Terf2 (Telomeric repeat-binding factor 2), Mus musculus [O35144]

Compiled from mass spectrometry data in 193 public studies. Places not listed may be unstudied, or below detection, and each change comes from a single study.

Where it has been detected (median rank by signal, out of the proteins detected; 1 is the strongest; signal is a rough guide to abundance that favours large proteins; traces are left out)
  bone marrow inflammatory monocytes	#1500 of 6700 (1 study)
  embryo head	#1700 of 7400 (1 study)
  naive CD4+ T cells	#1500 of 4200 (2 studies, 1400 to 1600)
  induced regulatory T cells	#1400 of 3800 (1 study)
  lung tumor	#1600 of 4400 (1 study)
  spleen B cells	#1900 of 5900 (2 studies, 1800 to 2100)
  inhibitory forebrain neurons	#1600 of 3800 (1 study)
  testis	#2500 of 8900 (2 studies, 610 to 4400)
  marginal zone B cells	#1900 of 4900 (1 study)
  bone marrow pro/pre-B cells	#1700 of 4200 (1 study)
  splenic marginal zone B cells	#1900 of 4900 (1 study)
  MIN6 cells	#2600 of 8300 (1 study)
  cortical neurons (Mus musculus with West Nile virus)	#2000 of 4800 (1 study)
  neural retina	#2300 of 6200 (2 studies)
  Neuro-2a cells	#2500 of 6900 (3 studies, 2300 to 2900)
  intestinal crypts	#2000 of 4100 (1 study)
  retinal progenitor cells	#2100 of 4700 (1 study)
  T cells	#2500 of 6100 (3 studies, 2300 to 3300)
  blood progenitor cells	#3000 of 8300 (1 study)
  B cells	#2700 of 6800 (2 studies, 2100 to 3400)
  T-cell blasts	#2100 of 4100 (1 study)
  lymph node T cells	#2800 of 7000 (1 study)
  retina	#2300 of 4600 (8 studies, middle half 2100 to 2600)
  neuroblastoma tumor	#3200 of 8200 (2 studies, 3100 to 3200)
  naive CD8+ T cells	#2400 of 4700 (2 studies, 2100 to 2700)
  microglia	#3000 of 7000 (5 studies, 2100 to 3400)
  thymus	#3100 of 7900 (2 studies, 2500 to 3800)
  embryonic cerebral cortex	#2800 of 6200 (2 studies, 1500 to 4100)
  MutuDC cells	#2900 of 6400 (1 study)
  preCFU-E bone marrow progenitors	#2400 of 4400 (1 study)
  CD4+ T cells	#3000 of 7100 (6 studies, 1700 to 3800)
  preMegE bone marrow progenitors	#2400 of 4200 (1 study)
  activated CD4+ T cells	#2500 of 4600 (2 studies, 2400 to 2600)
  spinal cord macrophages	#3400 of 8400 (1 study)
  primary neurons	#3600 of 9200 (1 study)
  pancreatic islets	#3500 of 8400 (3 studies, 2900 to 4600)
  kidney glomerulus	#3600 of 8800 (1 study)
  bone marrow	#3400 of 7600 (2 studies, 3100 to 3600)
  forebrain excitatory neurons	#2700 of 4700 (1 study)
  CD8+ T cells	#3200 of 6600 (11 studies, middle half 2700 to 3600)
  Th2 cells	#3300 of 7200 (2 studies, 3000 to 3600)
  cortical neurons	#3100 of 6000 (5 studies, 2300 to 3700)
  activated B cells	#3600 of 7800 (2 studies, 3300 to 3900)
  natural killer cells	#2800 of 4600 (1 study)
  hippocampal neurons	#3700 of 8000 (1 study)
  mIMCD-3 cells	#2800 of 4700 (1 study)
  spermatocytes	#3500 of 7000 (1 study)
  glomerular endothelial cells	#2600 of 4000 (1 study)
  embryonic stem cells	#3400 of 6800 (7 studies, 3100 to 4600)
  Th17 cells	#3300 of 6000 (1 study)
  bone marrow monocytes	#2700 of 4100 (1 study)
  brain endothelial cells	#3600 of 7200 (1 study)
  cortical cultures	#2800 of 4200 (1 study)
  embryonic fibroblasts	#3500 of 6500 (5 studies, 1000 to 4900)
  cortical cultures (Mus musculus with Human alphaherpesvirus 1)	#2800 of 4100 (1 study)
  anterior presomitic mesoderm	#3800 of 7500 (1 study)
  ovary	#3600 of 6900 (2 studies, 2800 to 4400)
  ML-1 cells	#3600 of 7000 (1 study)
  glomeruli	#4400 of 9700 (1 study)
  MH22a cells	#3500 of 6300 (1 study)
  hepatoma cells	#4100 of 8600 (1 study)
  neocortex	#3200 of 5100 (1 study)
  somites	#3900 of 7500 (1 study)
  AML cells	#3400 of 5600 (1 study)
  peritoneal exudate cells	#3100 of 4700 (1 study)
  immortalized bone marrow-derived macrophages	#3600 of 6300 (1 study)
  posterior presomitic mesoderm	#3900 of 7400 (1 study)
  γδT17 cells	#3500 of 6100 (1 study)
  forearm bone	#3700 of 6400 (1 study)
  hematopoietic progenitor cells	#3700 of 6600 (1 study)
  fibroblasts	#3700 of 6400 (2 studies, 3100 to 4200)
  Ba/F3 cells	#3500 of 5700 (1 study)
  blood myeloid cells	#3600 of 6000 (1 study)
  calvaria	#3100 of 4600 (1 study)
  spinal cord stem cell cultures	#3300 of 4900 (1 study)
  glomerulus	#4000 of 7200 (2 studies, 3500 to 4400)
  IMG microglial cells	#4100 of 7700 (2 studies, 3800 to 4500)
  E0771 cells	#3700 of 6000 (1 study)
  femur	#3800 of 6200 (1 study)
  cytotoxic T cells	#3900 of 6700 (4 studies, 3800 to 4100)
  CGR8 cells	#3800 of 6000 (1 study)
  muscle stem cells	#3700 of 5900 (2 studies, 3000 to 4400)
  BMA3.1A7 cells	#3700 of 5500 (1 study)
  pluripotent stem cells	#4100 of 7000 (1 study)
  colon epithelial cells	#4200 of 7300 (2 studies, 4000 to 4400)
  round spermatids	#4200 of 7000 (1 study)
  cerebellum	#4000 of 6500 (4 studies, 3600 to 4200)
  mast cells	#4100 of 6600 (1 study)
  small cell lung cancer cells	#3800 of 5700 (1 study)
  colon epithelium (Mus musculus with Citrobacter rodentium)	#4000 of 6300 (1 study)
  spleen	#4600 of 8100 (7 studies, 2700 to 5200)
  lung adenocarcinoma cells	#3800 of 5500 (1 study)
  visceral adipose tissue	#4800 of 8700 (1 study)
  subcutaneous adipose tissue	#4900 of 8700 (1 study)
  hypothalamus	#4100 of 6000 (1 study)
  pelvis	#4100 of 6100 (1 study)
  brain	#4900 of 8500 (4 studies, 4400 to 5400)
  spermatogonia	#4500 of 7300 (1 study)
  NSC-34 cells	#4200 of 6300 (1 study)
  lung	#4700 of 7700 (6 studies, 2400 to 5500)
  cultured microglia	#4500 of 7000 (1 study)
  forebrain	#4800 of 7600 (1 study)
  pancreas	#5000 of 7900 (1 study)
  brown adipose tissue	#5000 of 7900 (1 study)
  B16-F10 cells	#4800 of 7400 (1 study)
  NIH-3T3 cells	#4700 of 6800 (1 study)
  intestinal epithelial cells	#5000 of 7300 (1 study)
  kidney	#5200 of 8100 (4 studies, 3200 to 5700)
  liver	#5000 of 7400 (4 studies, 4100 to 6000)
  bone marrow-derived macrophages	#5200 of 8000 (2 studies, 5000 to 5400)
  podocytes	#5000 of 7400 (1 study)
  BV-2 cells	#5400 of 8100 (1 study)
  cerebral cortex	#5600 of 8600 (1 study)
  hippocampus	#5600 of 8400 (1 study)
  striatum	#5900 of 8800 (1 study)

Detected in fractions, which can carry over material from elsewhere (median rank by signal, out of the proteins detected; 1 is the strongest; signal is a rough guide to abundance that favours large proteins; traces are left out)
  brain, pericentric heterochromatin	#630 of 2800 (1 study)
  forebrain excitatory neurons, nucleus	#580 of 2100 (1 study)
  pluripotent stem cells, chromatin	#1100 of 5600 (1 study)
  embryonic stem cells, nucleus	#1100 of 4900 (2 studies, 560 to 1700)
  embryonic stem cells, chromatin	#1400 of 7900 (1 study)
  C2C12 cells, nucleus	#1400 of 5800 (1 study)

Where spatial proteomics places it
  nucleus	kidney
  nuclear chromatin	E14TG2a cells
  chromatin	E14TG2a cells

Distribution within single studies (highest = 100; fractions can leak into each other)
  microglia 100, cultured microglia 16, BV-2 cells 8
  spleen 100, bone marrow 80, small intestine 60, brain 45, down to kidney 22
  fractions of neural stem cells: nucleus 100, whole 29, cytosol 9
  fractions of 4T1 cells: blebbisomes 100, 2800 g pellet 5, large extracellular vesicles 3, small extracellular vesicles 2

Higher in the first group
  rapamycin vs no rapamycin, both with anti-IgM + anti-CD40 + IL-4 [primary B cells from mouse lymph nodes, activated in culture]: 1.6-fold (n=3)
  Ndufs4 knockout vs non-targeting control [allograft tumors of mouse melanoma cells grown in C57BL/6 mice]: 1.8-fold (n=4)

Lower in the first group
  LPS + IL-4 stimulation vs naive [primary B cells from mouse lymph nodes, activated in culture]: 3-fold (n=3)
  activated vs naive [primary B cells from mouse lymph nodes]: 1.7-fold (n=3)
  LPS and IL-4 (24 h) vs naive [CD19+ B cells sorted from lymph nodes of adult C57BL/6 mice]: 1.7-fold (n=3)
  anti-IgM (40 h) vs naive [B cells purified from lymph nodes of adult C57BL/6 mice]: 1.6-fold (n=3)
  anti-IgM + anti-CD40 (40 h) vs naive [B cells purified from lymph nodes of adult C57BL/6 mice]: 1.8-fold (n=3)
  anti-IgM + anti-CD40 + IL-4 (40 h) vs naive [B cells purified from lymph nodes of adult C57BL/6 mice]: 1.9-fold (n=3)
  anti-IgM + IL-4 (40 h) vs naive [B cells purified from lymph nodes of adult C57BL/6 mice]: 2.1-fold (n=3)
  Compound 27 Elovl1 inhibitor (5 days) vs vehicle [cytoplasmic fraction of bone marrow cells from INR leukemic mice co-cultured with bone marrow endothelial cells]: 1.8-fold (n=3)
  Compound 27 Elovl1 inhibitor (7 days) vs vehicle [membrane fraction of bone marrow cells from INR leukemic mice co-cultured with bone marrow endothelial cells]: 2.3-fold (n=3)
  leukemia with heterozygous mutant IL7R vs control pro/pre-B cells [sorted CD45-intermediate B220-intermediate IgM-negative pro- and pre-B cell precursors from bone marrow of mice]: 1.6-fold (n=3)
  C. rodentium-attached vs non-attached cells, wild-type infection at 6 dpi [EpCAM+ colonic epithelial cells sorted from distal colon of C57BL/6 mice]: 1.5-fold (n=3)
  24 h of epiblast-like cell induction vs untreated [mouse embryonic stem cells (E14TG2a) differentiated towards epiblast-like cells]: 2.4-fold (n=4)
  48 h of epiblast-like cell induction vs untreated [mouse embryonic stem cells (E14TG2a) differentiated towards epiblast-like cells]: 5.7-fold (n=4)
  72 h of epiblast-like cell induction vs untreated [mouse embryonic stem cells (E14TG2a) differentiated towards epiblast-like cells]: 5.8-fold (n=4)
  epiblast-like stem cells (72 h) vs 2iL ground state [mouse E14Tg2a embryonic stem cells]: 1.6-fold (n=3)
  2iL to serum/LIF for 3 days vs 2iL [mouse E14Tg2a embryonic stem cells]: 1.8-fold (n=3)
  2iL to serum/LIF for 7 days vs 2iL [mouse E14Tg2a embryonic stem cells]: 1.5-fold (n=3)
  CHIR99021 only (PD0325901 withdrawn) for 1 day vs 2iL [mouse E14Tg2a embryonic stem cells]: 1.7-fold (n=3)
  epiblast-like cells (48 h differentiation) vs naive embryonic stem cells, both wild type [epiblast-like cells differentiated for 48 h from mouse J1 embryonic stem cells vs naive mouse J1 embryonic stem cells cultured in 2i/LIF]: 2.1-fold (n=3)
  differentiated enterocyte-like state (Wnt inhibition with IWP-2) vs crypt-like state (Wnt stimulation with CHIR99021) [mini-gut organoids grown from mouse Lgr5+ intestinal stem cells in Matrigel]: 1.8-fold (n=3)
  differentiated (Wnt inhibition, IWP-2) vs crypt-like (Wnt stimulation, CHIR99021) [mini-gut organoids grown in Matrigel from mouse Lgr5+ intestinal stem cells]: 1.7-fold (n=3)
  4 weeks vs 1 week of age [kidney of C57BL/6J mice]: 1.9-fold (n=10)
  4 weeks vs 1 week of age [liver of C57BL/6J mice]: 1.8-fold (n=10)
  IgE and IL-4 vs untreated [cultured primary mouse mast cells]: 2.1-fold (n=4)
  IL-4 and IL-33 vs untreated [cultured primary mouse mast cells]: 1.7-fold (n=4)
  IgE, IL-4 and IL-33 vs untreated [cultured primary mouse mast cells]: 2-fold (n=4)
  beta-cell Vps41 knockout vs floxed control [pancreatic islets of female mice]: 1.6-fold (n=3)

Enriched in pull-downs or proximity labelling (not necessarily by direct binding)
  astrocyte TurboID pull-down vs tdTomato control pull-down, both PBS-injected [streptavidin pull-downs of biotinylated proteins from cortex of adult mice with astrocyte-specific AAV expression]: quantified only in TurboID PBS (n=3)
  astrocyte TurboID pull-down vs tdTomato control pull-down, both LPS-injected [streptavidin pull-downs of biotinylated proteins from cortex of adult mice with astrocyte-specific AAV expression]: quantified only in TurboID LPS (n=3)
  EdU pulse-chase (2 h) vs DMSO control with 2 h chase [streptavidin pull-downs of EdU-labelled DNA-bound proteins from murine polyomavirus-infected C57 mouse embryonic fibroblasts]: quantified only in Chase EdU (n=5)
  TRF2 ChIP vs IgG ChIP [ChIP pull-downs of crosslinked chromatin from mouse R1E embryonic stem cells]: 7300-fold (n=4)
  TRF2 ChIP vs IgG ChIP [ChIP pull-downs of crosslinked chromatin from mouse liver]: 670-fold (n=4)

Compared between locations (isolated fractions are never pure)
  kidney vs liver, ZT4 [Mus musculus nuclear extract]: 1.6-fold higher (n=3)
  liver vs brain [Mus musculus]: 1.4-fold lower (n=2)
  mesangial cells vs endothelial cells [Mus musculus]: 1.5-fold lower (n=5)
  nucleus vs whole cell input [mouse neural stem cells]: 3.4-fold higher (n=4)
  nucleus vs cytosol [mouse neural stem cells]: 11-fold higher (n=4)
  podocytes vs endothelial cells [Mus musculus]: 2-fold lower (n=5)
  outer nuclear layer vs photoreceptor segments, in control mice [Mus musculus]: 14-fold higher (n=6)
  TIS vs parental cell lysate [Mus musculus T-cell blasts]: 5.1-fold higher (n=3)
  exosomes vs parental cell lysate [Mus musculus T-cell blasts]: 3.4-fold higher (n=3)
  TIS vs parental cell lysate [Mus musculus T-cell blasts]: 8.4-fold higher (n=3)

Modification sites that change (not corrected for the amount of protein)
  S364 phosphorylation (O35144): 72 h of epiblast-like cell induction vs untreated [mouse embryonic stem cells (E14TG2a) differentiated towards epiblast-like cells]: 2.3-fold lower (n=4)
  S367 phosphorylation (O35144): ruxolitinib and EPO vs EPO alone, wild-type JAK2 [mouse Ba/F3 pro-B cells expressing JAK2]: 1.6-fold lower (n=4)
  S367 phosphorylation (O35144): 72 h of epiblast-like cell induction vs untreated [mouse embryonic stem cells (E14TG2a) differentiated towards epiblast-like cells]: 3-fold lower (n=4)
  S399 phosphorylation (O35144): JAK2 V617F vs wild-type JAK2, both untreated [mouse Ba/F3 pro-B cells expressing JAK2]: 2.8-fold lower (n=4)
  S399 phosphorylation (O35144): 72 h of epiblast-like cell induction vs untreated [mouse embryonic stem cells (E14TG2a) differentiated towards epiblast-like cells]: 2.4-fold lower (n=4)